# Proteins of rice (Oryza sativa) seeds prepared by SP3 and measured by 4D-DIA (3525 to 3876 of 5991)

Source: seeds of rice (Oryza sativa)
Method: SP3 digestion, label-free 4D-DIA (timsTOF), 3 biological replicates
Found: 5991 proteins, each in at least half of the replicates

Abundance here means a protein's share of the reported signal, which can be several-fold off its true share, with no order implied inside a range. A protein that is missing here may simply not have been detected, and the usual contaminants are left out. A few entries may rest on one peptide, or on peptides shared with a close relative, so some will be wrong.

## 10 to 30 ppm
ABCB25 (ABC transporter B family member 25); ARP2 (Actin-related protein 2); ATG4B (Cysteine protease ATG4B); B1053A04.26-1 (Xyloglucan endotransglucosylase/hydrolase); B1088C09.41-1 (NADH:ubiquinone reductase (non-electrogenic)); B1120F06.137 (Os07g0295400 protein); B1139B11.14-1 (Os01g0955000 protein); B1155G07.6 (BAG domain-containing protein); C7DQE9 (Glutelin); CBL3 (Calcineurin B-like protein 3); CBP20 (Nuclear cap-binding protein subunit 2); CHLH (Magnesium-chelatase subunit ChlH, chloroplastic); CIGR2 (Chitin-inducible gibberellin-responsive protein 2); COQ6 (Ubiquinone biosynthesis monooxygenase COQ6, mitochondrial); CYP93G1 (Cytochrome P450 93G1); EXPB3 (Expansin-B3); G1L4 (Protein G1-like4); GER5 (Germin-like protein 8-14); GH3.5 (Jasmonoyl--L-amino acid synthetase GH3.5); GOS2 (Protein translation factor SUI1 homolog).
GRXS12 (Monothiol glutaredoxin-S12, chloroplastic); GYRB (DNA gyrase subunit B, chloroplastic/mitochondrial); HAK7 (Potassium transporter 7); HATB (Probable histone acetyltransferase type B catalytic subunit); HSFA2C (Heat stress transcription factor A-2c); HSP16.0 (16.0 kDa heat shock protein, peroxisomal); HSP16.6 (16.6 kDa heat shock protein); HSP21.9 (21.9 kDa heat shock protein); IRL5 (Plant intracellular Ras-group-related LRR protein 5); KIN13A (Kinesin-like protein KIN-13A); LOC_Os03g12810 (Maf family protein, putative, expressed); LOC_Os03g51600 (Tubulin alpha chain); LOC_Os10g26140 (Colon cancer-associated protein Mic1-like containing protein, expressed); LOC_Os11g07850 (Protein-tyrosine phosphatase); LOC_Os11g18730 (Beta-D-xylosidase); MAP70.3 (Microtubule-associated protein 70-3); MRS2-I (Magnesium transporter MRS2-I); MSI1 (Histone-binding protein MSI1); NCL2 (Sodium/calcium exchanger NCL2); OJ1004_A05.35 (Os02g0612900 protein).
OJ1077_E05.22-1 (Leucine-rich repeat transmembrane protein kinase); OJ1136_D11.103 (Centromere/microtubule binding protein); OJ1136_F08.109 (Anthranilate phosphoribosyltransferase); OJ1202_E07.19 (Pumilio-like); OJ1202_E07.27 (Serine/threonine-protein phosphatase); OJ1288_A07.4 (Polygalacturonase); OJ1316_A04.115 (Os07g0647500 protein); OJ1323_A06.20 (BAG domain containing protein); OJ1340_C08.131 (Eukaryotic translation initiation factor 6); OJ1634_B10.106-1 (CobW protein); OJ1699_E05.17 (FYVE-type domain-containing protein); Os01g0106400 (Isoflavone reductase); Os01g0109700 (Os01g0109700 protein); Os01g0121700 (ATP-binding-cassette protein); Os01g0167400 (rRNA N-glycosylase); Os01g0186700 (Os01g0186700 protein); Os01g0205600 (Carnitine racemase-like); Os01g0209000 (Mannosyltransferase); Os01g0238500 (aminodeoxychorismate lyase); Os01g0290000 (Aspartic proteinase).
Os01g0299400 (Os01g0299400 protein); Os01g0312500 (Pectinesterase); Os01g0367900 (Probable chromatin-remodeling complex ATPase chain); Os01g0498300 (HGA1-like protein); Os01g0501800 (33kDa oxygen evolving protein of photosystem II); Os01g0510600 (Os01g0510600 protein); Os01g0514700 (Os01g0514700 protein); Os01g0555300 (Os01g0555300 protein); Os01g0593000 (Os01g0593000 protein); Os01g0610100 (Os01g0610100 protein); Os01g0622300 (Uroporphyrinogen decarboxylase 1, chloroplastic); Os01g0643900 (Os01g0643900 protein); Os01g0674000 (6b-interacting protein 1-like); Os01g0697100 (Glycosyltransferase); Os01g0698000 (Os01g0698000 protein); Os01g0729100 (Os01g0729100 protein); Os01g0737800 (Protein farnesyltransferase subunit beta); Os01g0746200 (Nuclear pore complex protein Nup85); Os01g0772400 (Aromatic-rich family protein-like); Os01g0772900 (Homocysteine S-methyltransferase 4).
Os01g0777000 (Conserved oligomeric Golgi complex subunit 1); Os01g0830000 (ABC transporter subunit-like); Os01g0834700 (Zinc finger CCCH domain-containing protein 11); Os01g0875500 (Beta-galactosidase 3); Os01g0883900 (Os01g0883900 protein); Os01g0925200 (Enoyl coenzyme A hydratase 1, peroxisomal); Os01g0953600 (Probable NADPH:quinone oxidoreductase 1); Os02g0173800 (ALA-interacting subunit); Os02g0205400 (Serine-threonine kinase receptor-associated protein); Os02g0217500 (Protein CLP1 homolog); Os02g0219400 (GPI-anchor transamidase); Os02g0247200 (T-complex protein 1 subunit gamma); Os02g0288200 (Neurofilament triplet M protein); Os02g0313700 (Os02g0313700 protein); Os02g0327100 (Os02g0327100 protein); Os02g0469600 (Cysteine proteinase 1); Os02g0502500 (Os02g0502500 protein); Os02g0520750 (Probable glucuronosyltransferase Os02g0520750); Os02g0554300 (Os02g0554300 protein); Os02g0562700 (Gamma hydroxybutyrate dehydrogenase).
Os02g0608550 (Acetolactate synthase small subunit); Os02g0608900 (Os02g0608900 protein); Os02g0612100 (Phosphatidyl-N-methylethanolamine N-methyltransferase); Os02g0624400 (Hexosyltransferase); Os02g0732700 (Os02g0732700 protein); Os02g0748100 (Chromosome structural maintenance protein-like); Os02g0755400 (Os02g0755400 protein); Os02g0820400 (Os02g0820400 protein); Os02g0827300 (Os02g0827300 protein); Os03g0130500 (Os03g0130500 protein); Os03g0135100 (glutathione transferase); Os03g0207300 (Casein kinase II subunit alpha); Os03g0232000 (Os03g0232000 protein); Os03g0255100 (Beta-galactosidase 6); Os03g0286300 (Os03g0286300 protein); Os03g0291500 (Asparagine synthetase [glutamine-hydrolyzing] 1); Os03g0294900 (E1 ubiquitin-activating enzyme); Os03g0298300 (CASP-like protein 4B2); Os03g0334800 (Os03g0334800 protein); Os03g0376800 (Nucleic acid binding protein).
Os03g0729200 (Os03g0729200 protein); Os03g63910 (Chloroplastic RNA-binding protein, with alternative splicing isoforms); Os04g0195000 (Vacuolar protein sorting-associated protein 41 homolog); Os04g0306400 (ribose-5-phosphate isomerase); Os04g0382200 (Exocyst subunit Exo70 family protein); Os04g0415200 (HVA22-like protein); Os04g0435700 (OSJNBa0006B20.1 protein); Os04g0447500 (OSJNBa0064H22.3 protein); Os04g0464500 (Os04g0464500 protein); Os04g0517300 (Os04g0517300 protein); Os04g0530400 (OSJNBa0074L08.20 protein); Os04g0530600 (Thioredoxin M2, chloroplastic); Os04g0573300 (OSJNBa0019K04.9 protein); Os04g0589600 (Alpha-1,3/1,6-mannosyltransferase ALG2); Os04g0609600 (Probable protein phosphatase 2C 44); Os04g0614000 (2,4-dienoyl-CoA reductase [(3E)-enoyl-CoA-producing]); Os04g0620700 (Nucleolin 2); Os04g0629000 (Os04g0629000 protein); Os04g0636900 (OSJNBb0034I13.9 protein); Os04g0663300 (OSJNBa0084K01.16 protein).
Os04g0672900 (Os04g0672900 protein); Os05g0115800 (Os05g0115800 protein); Os05g0169000 (Thioredoxin H4-2); Os05g0171300 (Adenylate translocator (Brittle-1) protein); Os05g0209100 (alpha-1,2-Mannosidase); Os05g0255600 (ATP-binding protein); Os05g0272800 (Os05g0272800 protein); Os05g0314100 (Small nuclear ribonucleoprotein Sm D2); Os05g0387200 (Os05g0387200 protein); Os05g0391200 (Os05g0391200 protein); Os05g0391600 (Os05g0391600 protein); Os05g0402850 (Os05g0402850 protein); Os05g0419100 (PHD finger protein ALFIN-LIKE 5); Os05g0498400 (Os05g0498400 protein); Os05g0542600 (Os05g0542600 protein); Os05g0547850 (Cell death-related protein); Os05g0589600 (Os05g0589600 protein); Os06g0115100 (Os06g0115100 protein); Os06g0115200 (Os06g0115200 protein); Os06g0130500 (Peptidyl-prolyl cis-trans isomerase).
Os06g0210200 (N-acyl-aliphatic-L-amino acid amidohydrolase); Os06g0255100 (2-oxoglutarate-dependent oxygenase); Os06g0264300 (Ubiquitin receptor RAD23); Os06g0274000 (Heat shock factor binding protein); Os06g0297700 (Os06g0297700 protein); Os06g0309200 (Os06g0309200 protein); Os06g0325500 (Os06g0325500 protein); Os07g0102300 (Os07g0102300 protein); Os07g0162700 (Os07g0162700 protein); Os07g0166600 (Small nuclear ribonucleoprotein-associated protein); Os07g0167100 (Glutamine-dependent NAD(+) synthetase); Os07g0170100 (3-methyl-2-oxobutanoate dehydrogenase (2-methylpropanoyl-transferring)); Os07g0187300 (Glycine-rich RNA-binding protein-like); Os07g0194500 (procollagen-proline 4-dioxygenase); Os07g0200000 (Os07g0200000 protein); Os07g0202900 (Small ribosomal subunit protein mS29); Os07g0205700 (Os07g0205700 protein); Os07g0211400 (protein-serine/threonine phosphatase); Os07g0283200 (Os07g0283200 protein); Os07g0477500 (Os07g0477500 protein).
Os07g0485400 (asparagine--tRNA ligase); Os07g0563700 (Elongator complex protein 1); Os07g0572900 (40S RIBOSOMAL PROTEIN S13); Os07g0608100 (Os07g0608100 protein); Os07g0668200 (Os07g0668200 protein); Os07g0679300 (Alpha-galactosidase); Os08g0107500 (Os08g0107500 protein); Os08g0110800 (Os08g0110800 protein); Os08g0159800 (Zinc finger CCCH domain-containing protein 56); Os08g0224200 (YTH domain-containing family protein); Os08g0299200 (Os08g0299200 protein); Os08g0320100 (Os08g0320100 protein); Os08g0476900 (Patatin); Os08g0502700 (alanine--glyoxylate transaminase); Os08g0512900 (Os08g0512900 protein); Os08g0542900 (Os08g0542900 protein); Os08g0556000 (YTH domain-containing family protein); Os09g0110400 (DNA-directed RNA polymerase II); Os09g0237600 (Os09g0237600 protein); Os09g0321900 (Os09g0321900 protein).
Os09g0438400 (ethanolamine kinase); Os09g0487600 (Os09g0487600 protein); Os09g0498800 (O-fucosyltransferase family protein); Os09g0512800 (Os09g0512800 protein); Os09g0533900 (Endoglucanase 24); Os09g0541600 (Os09g0541600 protein); Os09g0544300 (Os09g0544300 protein); Os09g0572900 (Os09g0572900 protein); Os10g0113000 (Probable NAD(P)H-dependent oxidoreductase 1); Os10g0127700 (Os10g0127700 protein); Os10g0170000 (Os10g0170000 protein); Os10g0350500 (Os10g0350500 protein); Os10g0365300 (Glutathione S-transferase); Os10g0400100 (methionine--tRNA ligase); Os10g0436800 (NAD(P)H dehydrogenase (quinone)); Os10g0471350 (RNA helicase); Os10g0552900 (3-hydroxyisobutyryl-CoA hydrolase); Os11g0107600 (PRA1 family protein); Os11g0116400 (Os11g0116400 protein); Os11g0120600 (Bis(5'-adenosyl)-triphosphatase).
Os11g0244800 (PHD finger protein ALFIN-LIKE 8); Os11g0246600 (Os11g0246600 protein); Os11g0311300 (Ribosomal RNA-processing protein 43); Os11g0507200 (Os11g0507200 protein); Os11g0644100 (Os11g0644100 protein); Os12g0127200 (Os12g0127200 protein); Os12g0129400 (Os12g0129400 protein); Os12g0468600 (Os12g0468600 protein); Os12g0502500 (Os12g0502500 protein); Os12g0507600 (Os12g0507600 protein); Os12g0536000 (Os12g0536000 protein); Os12g0604800 (Os12g0604800 protein); Os12g0615700 (Protein DETOXIFICATION); Os12g0628500 (Methionine aminopeptidase 2); OSJNBa0004L11.18 (Eukaryotic peptide chain release factor subunit 1-3 (ERF1-3)); OSJNBa0022C08.16 (Inositol hexakisphosphate and diphosphoinositol-pentakisphosphate kinase); OSJNBa0030I14.6 (Adhesion regulating molecule family); OSJNBa0032G11.22 (Os03g0845000 protein); OSJNBa0032G11.3 (GTP-binding protein); OSJNBa0057L21.1 (Os10g0567800 protein).
OSJNBa0075A22.22 (Beta-1,3-glucanase); OSJNBa0079B15.8 (Proteasome assembly chaperone 2); OSJNBa0081P02.5 (Trehalose 6-phosphate phosphatase); OSJNBa0091P11.6 (Os03g0170300 protein); OSJNBb0002J11.18 (OSJNBb0002J11.18 protein); OSJNBb0027B08.31 (Hydrolase); OSJNBb0031A14.2 (Expressed protein, having alternative splicing products); OSJNBb0038F03.9 (OSJNBb0038F03.9 protein); OSJNBb0096E05.17 (OSJNBb0096E05.17 protein); OsJ_02339 (Serine aminopeptidase S33 domain-containing protein); OsJ_02582 (Uncharacterized protein); OsJ_02893 (chitinase); OsJ_03027 (Glycosylphosphatidylinositol anchor attachment 1-like); OsJ_03086 (DNA 3'-5' helicase); OsJ_03166 (Farnesyl pyrophosphate synthase); OsJ_03324 (NADH:ubiquinone oxidoreductase intermediate-associated protein 30 domain-containing protein); OsJ_04567 (CBS domain-containing protein); OsJ_04647 (Uncharacterized protein); OsJ_04691 (Xylanase inhibitor C-terminal domain-containing protein); OsJ_04873 (Uncharacterized protein).
OsJ_05178 (ARC6 IMS domain-containing protein); OsJ_05461 (Thioredoxin domain-containing protein); OsJ_05570 (choline-phosphate cytidylyltransferase); OsJ_05839 (RRM domain-containing protein); OsJ_06544 (Uncharacterized protein); OsJ_07113 (L-ascorbate peroxidase); OsJ_08118 (Uncharacterized protein); OsJ_08121 (PDZ domain-containing protein); OsJ_08785 (Nudix hydrolase domain-containing protein); OsJ_08992 (Uncharacterized protein); OsJ_09449 (RRM domain-containing protein); OsJ_09642 (Tubulin-tyrosine ligase family protein, expressed); OsJ_09758 (Uncharacterized protein); OsJ_10883 (Mitochondrial fission 1 protein); OsJ_11803 (Nucleotide-binding protein); OsJ_11927 (UBA domain-containing protein); OsJ_12413 (Pre-mRNA polyadenylation factor Fip1 domain-containing protein); OsJ_12869 (Expressed protein); OsJ_13468 (Sedoheptulose-1,7-bisphosphatase, chloroplastic); OsJ_13542 (RanBP2-type domain-containing protein).
OsJ_14007 (DYW domain-containing protein); OsJ_14502 (Rab-GAP TBC domain-containing protein); OsJ_15183 (Plant intracellular Ras-group-related LRR protein 3); OsJ_15774 (tRNA pseudouridine(55) synthase); OsJ_16439 (peptidyl-tRNA hydrolase); OsJ_16694 (Late embryogenesis abundant protein LEA-2 subgroup domain-containing protein); OsJ_16714 (Uncharacterized protein); OsJ_16741 (C2 domain-containing protein); OsJ_16920 (Uncharacterized protein); OsJ_17636 (Glutathione synthetase); OsJ_17914 (Pre-mRNA-splicing factor Syf1-like N-terminal HAT-repeats domain-containing protein); OsJ_18245 (UDP-glucuronate decarboxylase); OsJ_19048 (Transcription elongation factor spt6); OsJ_19137 (Calreticulin); OsJ_19833 (CobQ/CobB/MinD/ParA nucleotide binding domain-containing protein); OsJ_21481 (Uncharacterized protein); OsJ_21984 (Uncharacterized protein); OsJ_22013 (Guanine nucleotide-exchange protein GEP2); OsJ_22272 (Xaa-Pro aminopeptidase 2); OsJ_23000 (Systemin receptor SR160).
OsJ_24074 (Uncharacterized protein); OsJ_25691 (Importin N-terminal domain-containing protein); OsJ_25789 (Non-lysosomal glucosylceramidase); OsJ_26765 (Uncharacterized protein); OsJ_27683 (Glucose-6-phosphate isomerase); OsJ_28650 (non-specific serine/threonine protein kinase); OsJ_29161 (Trehalose 6-phosphate phosphatase); OsJ_29567 (Uncharacterized protein); OsJ_29611 (Carbonic anhydrase); OsJ_30169 (VASt domain-containing protein); OsJ_31243 (Uncharacterized protein); OsJ_32168 (Uncharacterized protein); OsJ_32539 (NADH dehydrogenase [ubiquinone] 1 alpha subcomplex assembly factor 3); OsJ_32957 (Long-chain-fatty-acid--CoA ligase); OsJ_33380 (mRNA guanylyltransferase); OsJ_34518 (phosphoserine phosphatase); OsJ_35199 (R3H-associated N-terminal domain-containing protein); OsJ_35608 (La-related protein 6B); OsJ_35798 (Coilin tudor domain-containing protein); OsJ_36750 (K Homology domain-containing protein).
OsJ_37035 (Structural maintenance of chromosomes protein); P0019E03.14-1 (Membrane protein-like); P0434D08.32-1 (non-specific serine/threonine protein kinase); P0453E03.109 (Os07g0661700 protein); P0455H11.118-1 (Pectin acetylesterase); P0477A12.34 (Ubiquinol-cytochrome c chaperone domain-containing protein); P0504D03.30-2 (Trafficking protein particle complex subunit); P0519B12.23-1 (Os02g0480900 protein); P0519E07.5 (Peroxidase); P0575F10.6-1 (Arginine/serine-rich splicing factor RSp41); P0585G03.23 (DegP2 protease); P0592C06.130 (Acyl carrier protein); P0680A05.8-1 (Os02g0705400 protein); P0686E09.12 (Tetratricopeptide repeat protein 2-like); P0695H10.22 (SF21-like protein); PDIL5-3 (Protein disulfide isomerase-like 5-3); PDRP1 (Probable pyruvate, phosphate dikinase regulatory protein, chloroplastic); PhyB (Phytochrome b); PP2C13 (Probable protein phosphatase 2C member 13, mitochondrial); psaA (Photosystem I P700 chlorophyll a apoprotein A1).
RCA (Ribulose bisphosphate carboxylase/oxygenase activase, chloroplastic); RFC2 (Replication factor C subunit 2); rps2 (Ribosomal protein S2); SAPK4 (Serine/threonine-protein kinase SAPK4); SERR (Serine racemase); THF1 (Protein THYLAKOID FORMATION1, chloroplastic); THI1 (Thiamine thiazole synthase, chloroplastic); TIM9 (Mitochondrial import inner membrane translocase subunit Tim9); TRS120 (Trafficking protein particle complex II-specific subunit 120 homolog); TRS130 (Trafficking protein particle complex II-specific subunit 130 homolog); URA6 (UMP-CMP kinase 3); USP (UDP-sugar pyrophosphorylase).